PP_1756 (DUF2059 domain-containing protein), Pseudomonas putida

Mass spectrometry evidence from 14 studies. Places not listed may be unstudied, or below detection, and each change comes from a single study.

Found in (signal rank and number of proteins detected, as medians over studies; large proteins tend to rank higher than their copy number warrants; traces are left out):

* cultured cells	#680 of 2000 (14 studies, middle half 620 to 840)

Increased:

* Pseudomonas putida KT2440 cells in early exponential growth | 30 mM NaF vs no NaF in PP_3125 deletion | 3.7× (n=3)
* Pseudomonas putida KT2440 cells in early exponential growth | 0.2 mM NaF vs no NaF in crcB deletion | 2.9× (n=3)

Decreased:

* Pseudomonas putida KT2440 wild-type strain cultures | glucose with acetate vs glucose alone | 1.8× (n=3)
* Pseudomonas putida KT2440 engineered strain 2595 | 48 h vs 8 h in deepwell plates | 5.5× (n=3)
* Pseudomonas putida KT2440 cells | 50 uM PQQ vs DMSO, start-phase culture | 1.6× (n=4)